Homo sapiens GDAP1L1 (Ganglioside-induced differentiation-associated protein 1-like 1) [Q96MZ0]

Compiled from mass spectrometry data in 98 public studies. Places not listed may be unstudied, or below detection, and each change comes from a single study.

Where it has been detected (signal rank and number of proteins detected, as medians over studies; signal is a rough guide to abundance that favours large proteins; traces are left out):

- iPSC-derived neurons	rank 640 of 6900 (5 studies, 360 to 2400)
- pluripotent stem cell-derived neurons	rank 780 of 4100 (1 study)
- cerebral cortex	rank 960 of 5500 (5 studies, 690 to 2600)
- iPSC-derived dopaminergic neurons	rank 1200 of 8800 (1 study)
- induced neurons	rank 1100 of 5900 (5 studies, 680 to 2400)
- premotor cortex	rank 890 of 3700 (1 study)
- neurons	rank 1300 of 5800 (1 study)
- BE(2)-C cells	rank 1300 of 5400 (2 studies, 1100 to 1400)
- cortical organoids	rank 1200 of 4900 (4 studies, 670 to 1400)
- parietal cortex	rank 1100 of 3700 (1 study)
- temporal cortex	rank 1300 of 4800 (2 studies, 980 to 1500)
- iPSC-derived midbrain dopaminergic neurons	rank 1600 of 6800 (2 studies, 1300 to 1900)
- perirhinal cortex	rank 1400 of 4900 (1 study)
- double-positive cells	rank 1600 of 5800 (1 study)
- CA1 region of hippocampus	rank 1500 of 5300 (1 study)
- prefrontal cortex	rank 1500 of 5000 (2 studies, 830 to 2100)
- entorhinal cortex	rank 1500 of 4800 (1 study)
- iPSC-derived cortical neurons	rank 1600 of 5500 (2 studies, 430 to 2700)
- temporal lobe	rank 1300 of 3800 (1 study)
- occipital cortex	rank 1400 of 3800 (1 study)
- medulloblastoma tumor	rank 2100 of 8300 (1 study)
- cerebellum	rank 1400 of 3700 (5 studies, 1100 to 2200)
- pheochromocytoma cells	rank 1400 of 3600 (1 study)
- dentate gyrus	rank 1700 of 4900 (1 study)
- SK-N-BE(2)-C cells	rank 1700 of 4700 (1 study)
- iPSC-derived neural cells	rank 2200 of 8300 (1 study)
- brain	rank 1700 of 4700 (5 studies, 1300 to 1900)
- medulloblastoma	rank 2300 of 7700 (2 studies, 2000 to 2500)
- midbrain organoids	rank 1700 of 4400 (2 studies, 740 to 2700)
- cortical neurons	rank 1200 of 2200 (1 study)
- hippocampus	rank 1700 of 4100 (4 studies, 1100 to 2100)
- substantia nigra	rank 1900 of 5000 (2 studies, 1400 to 2500)
- frontal cortex	rank 1700 of 3900 (4 studies, 850 to 2100)
- IMR-32 cells	rank 1600 of 3200 (1 study)
- TT cells	rank 2600 of 8100 (1 study)
- cerebral organoids	rank 2300 of 6500 (6 studies, 1400 to 3900)
- neuroblastoma cells	rank 1500 of 2700 (2 studies, 560 to 2500)
- neural progenitor cells	rank 2400 of 6700 (2 studies, 1800 to 3100)
- NB1 cells	rank 2700 of 8300 (2 studies, 2400 to 3100)
- middle temporal gyrus	rank 1700 of 3200 (1 study)
- COR-L24 cells	rank 2900 of 8500 (1 study)
- sensorimotor cortex	rank 1800 of 3200 (1 study)
- NBL-S cells	rank 2000 of 3900 (1 study)
- motor cortex	rank 1800 of 3000 (1 study)
- brain organoids (Homo sapiens with Oropouche virus)	rank 2400 of 5200 (1 study)
- SH-SY5Y cells	rank 2900 of 7500 (7 studies, 1300 to 5600)
- differentiated neural progenitor cells	rank 2600 of 5900 (1 study)
- brainstem	rank 2100 of 4000 (1 study)
- SK-N-BE(2) cells (Homo sapiens with Human alphaherpesvirus 3)	rank 2500 of 5600 (1 study)
- SK-N-BE(2) cells	rank 2800 of 6600 (2 studies, 2700 to 2900)
- diffuse intrinsic pontine glioma cells	rank 1800 of 2600 (1 study)
- hCMEC/D3 cells	rank 2100 of 3200 (1 study)
- iPSC-derived neuronal cells	rank 3400 of 7600 (1 study)
- telencephalic organoids	rank 3000 of 5900 (1 study)
- white matter	rank 3300 of 6900 (1 study)
- KCNR cells	rank 4000 of 8700 (1 study)
- MAST109 cells	rank 4000 of 8700 (1 study)
- Mast97 cells	rank 4500 of 8700 (1 study)
- induced pluripotent stem cells	rank 4400 of 8100 (5 studies, 370 to 6700)
- pancreatic islets	rank 4800 of 6900 (1 study)
- NCI-H660 cells	rank 5800 of 9500 (1 study)
- embryoid bodies	rank 5800 of 9500 (1 study)

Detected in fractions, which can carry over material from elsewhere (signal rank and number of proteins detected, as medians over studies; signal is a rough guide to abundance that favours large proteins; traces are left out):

- iPSC-derived cortical neurons, insoluble fraction	rank 420 of 3200 (1 study)
- angular gyrus, Sarkosyl-soluble fraction	rank 530 of 4000 (1 study)
- cerebral cortex, sarkosyl-insoluble fraction	rank 360 of 1800 (1 study)
- neuroblastoma xenograft, plasma membrane	rank 850 of 4300 (1 study)
- brain white matter, myelin	rank 1000 of 4600 (1 study)
- NGP cells, plasma membrane	rank 1200 of 5500 (1 study)
- iPSC-derived motor neurons, synaptosomes	rank 980 of 3300 (1 study)
- SK-N-BE(2)-C cells, plasma membrane	rank 1200 of 4900 (1 study)
- spinal cord, synaptoneurosomes	rank 1400 of 5500 (1 study)
- NB-EBC1 cells, plasma membrane	rank 1400 of 5000 (1 study)

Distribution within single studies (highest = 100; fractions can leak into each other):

- TT cells 100, COR-L24 cells 86

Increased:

- day 43 vs day 0 of differentiation, in human cerebral organoids derived from stem cells: 1.4-fold (n=4)
- day 70 vs day 0 of differentiation, in human cerebral organoids derived from stem cells: 2.1-fold (n=4)
- day 120 vs day 0 of differentiation, in human cerebral organoids derived from stem cells: 1.9-fold (n=4)
- cortical organoids (IDMA medium) vs undifferentiated iPSCs, in 10-week cortical organoids differentiated from human induced pluripotent stem cells vs human induced pluripotent stem cells (UCLiOO017-A-1 line): 250-fold (n=3)
- cortical organoids (BrainPhys medium) vs undifferentiated iPSCs, in 10-week cortical organoids differentiated from human induced pluripotent stem cells vs human induced pluripotent stem cells (UCLiOO017-A-1 line): 320-fold (n=3)
- 14 days of differentiation (PBS) vs undifferentiated, in human neural stem cells differentiated in culture for 14 days vs human neural stem cells in culture: 6.7-fold (n=3)
- Ngn2-induced neurons (18 days) vs hiPSCs, in human hiPSC-derived Ngn2-induced neurons vs human hiPSCs: 30-fold (n=2)
- day 6 vs day 0 of neuronal differentiation, in H9 human embryonic stem cells differentiating into induced neurons by NGN2 induction: 2.8-fold (n=2)
- day 8 vs day 0 of neuronal differentiation, in H9 human embryonic stem cells differentiating into induced neurons by NGN2 induction: 7-fold (n=2)
- day 10 vs day 0 of neuronal differentiation, in H9 human embryonic stem cells differentiating into induced neurons by NGN2 induction: 6.8-fold (n=2)
- day 12 vs day 0 of neuronal differentiation, in H9 human embryonic stem cells differentiating into induced neurons by NGN2 induction: 6.5-fold (n=2)
- day 7 of neuronal induction vs undifferentiated iPSCs, in human iPSC-derived cells carrying doxycycline-inducible NGN2, cultured feeder-free: 51-fold (n=3)
- day 14 of neuronal induction vs undifferentiated iPSCs, in human iPSC-derived cells carrying doxycycline-inducible NGN2, cultured feeder-free: 61-fold (n=3)
- day 3 of neuronal differentiation vs undifferentiated iPSCs, in human KOLF2.1J iPSCs differentiated into neurons in culture: 9.6-fold (n=5)
- day 7 of neuronal differentiation vs undifferentiated iPSCs, in human KOLF2.1J iPSCs differentiated into neurons in culture: 29-fold (n=5)
- day 10 of neuronal differentiation vs undifferentiated iPSCs, in human KOLF2.1J iPSCs differentiated into neurons in culture: 50-fold (n=5)
- day 14 of neuronal differentiation vs undifferentiated iPSCs, in human KOLF2.1J iPSCs differentiated into neurons in culture: 58-fold (n=5); this study has 2 more such comparisons
- day 15 of differentiation vs day 0, wild type, in human LUHMES cells differentiated towards neurons in culture: quantified only in WT day 15 (n=3)
- differentiated vs undifferentiated, wild type, in human SH-SY5Y neuroblastoma cells: quantified only in Diff WT (n=3)
- MPP8 knockout vs non-targeting control, in human SK-N-BE2 neuroblastoma cells expressing Cas9: quantified only in MPP8 knockout (n=3)
- day 60 vs day 40, in intact dorsal forebrain-enriched telencephalic organoids grown from human H9 embryonic stem cells: 1.3-fold (n=3)

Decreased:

- cerebral amyloid angiopathy vs non-demented controls (Braak 0-3), in frontal cortex tissue homogenates from human donors: 2.4-fold (n=5)
- day 2 vs day 0 of neuronal differentiation, in H9 human embryonic stem cells differentiating into induced neurons by NGN2 induction: 1.4-fold (n=2)
- FAM134A/B/C, TEX264 and CCPG1 quintuple knockout vs wild type, in day-12 induced neurons derived from human H9 embryonic stem cells: 1.3-fold (n=3)
- ATG12 knockout vs wild type, in day-12 induced neurons derived from human H9 embryonic stem cells: 1.4-fold (n=3)
- 9 days of differentiation vs undifferentiated iPSCs, in human iPSC-derived NGN2-induced glial-free excitatory neurons (igNeurons) differentiated from iPSCs: 1.7-fold (n=3)
- day 40 neurons vs undifferentiated iPSCs, in human iPSC-derived NGN2-induced glial-free excitatory neurons (igNeurons) differentiated from iPSCs: 1.6-fold (n=3)
- CREB knockdown vs control, in human neuroblastoma cells: 2.3-fold (n=3)
- day 120 vs day 40 in hSYN1::dTomato+ neurons, in hSYN1::dTomato-positive cells FACS-sorted from telencephalic organoids grown from human H9 dual reporter stem cells: 1.4-fold (n=3)
- heterozygous USP7 knockout vs wild type, differentiated, in human SH-SY5Y neuroblastoma cells: 3.1-fold (n=3)
- etoposide-resistant WERI-ETOR vs parental WERI-RB1, in human WERI-RB1 retinoblastoma cells: 6.8-fold (n=5)

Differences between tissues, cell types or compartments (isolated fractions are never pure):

- density fraction 4 (endo-lysosomal-enriched EVs) vs fraction 1 (plasma membrane-enriched EVs), in extracellular vesicles isolated by density gradient from postmortem brain tissue of individuals with Alzheimer's disease: 3.2-fold higher (n=8)
- density fraction 8 vs fraction 1, in extracellular vesicles isolated by density gradient from postmortem brain tissue of individuals with Alzheimer's disease: 2.4-fold higher (n=5)
- isolated cerebral vessels vs bulk cortical tissue, in cortical brain tissue of healthy adult humans: 3.4-fold lower (n=4)
- hSYN1::dTomato+ neurons vs SOX2::EGFP+ progenitors at day 40, in Homo sapiens: 3-fold higher (n=3)
- hSYN1::dTomato+ neurons vs SOX2::EGFP+ progenitors at day 60, in Homo sapiens: 2.7-fold higher (n=3)
- hSYN1::dTomato+ neurons vs SOX2::EGFP+ progenitors at day 90, in Homo sapiens: 2.3-fold higher (n=3)
- hSYN1::dTomato+ neurons vs SOX2::EGFP+ progenitors at day 120, in Homo sapiens: 1.7-fold higher (n=3)
- white matter vs cortex in control brain, in laser-microdissected formalin-fixed post-mortem human brain tissue: 3.2-fold lower (n=3)